# glnA, Glutamine synthetase, Citrobacter rodentium [D2TUX1]

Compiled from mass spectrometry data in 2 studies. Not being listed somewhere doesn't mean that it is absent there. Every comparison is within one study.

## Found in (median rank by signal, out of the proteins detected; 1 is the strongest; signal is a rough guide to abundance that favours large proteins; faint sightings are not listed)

• colon epithelium (Mus musculus with Citrobacter rodentium); rank 4100 of 6300 (1 study)

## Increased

• wild-type C. rodentium-attached cells (6 dpi) vs uninfected [EpCAM+ colonic epithelial cells sorted from distal colon of C57BL/6 mice]: 18× (n=3)
• CRM12 C. rodentium-attached cells (6 dpi) vs uninfected [EpCAM+ colonic epithelial cells sorted from distal colon of C57BL/6 mice]: 5.7× (n=3)
• C. rodentium-attached vs non-attached cells, wild-type infection at 6 dpi [EpCAM+ colonic epithelial cells sorted from distal colon of C57BL/6 mice]: 11× (n=3)
• C. rodentium-attached vs non-attached cells, CRM12 infection at 6 dpi [EpCAM+ colonic epithelial cells sorted from distal colon of C57BL/6 mice]: 3.8× (n=3)